## SSHG_01928, Aldehyde dehydrogenase in Streptomyces albus

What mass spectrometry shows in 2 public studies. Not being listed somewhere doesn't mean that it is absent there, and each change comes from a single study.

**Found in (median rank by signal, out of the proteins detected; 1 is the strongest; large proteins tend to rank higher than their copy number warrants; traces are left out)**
cultured cells [#1100 of 1900 (1 study)]

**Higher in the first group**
1 copy of CYP119 vs control strain without CYP119 [Streptomyces albus cultures grown in test tubes for 1 day]: 5.6x (n=6)
3 copies of CYP119 vs control strain without CYP119 [Streptomyces albus cultures grown in test tubes for 1 day]: 3.8x (n=6)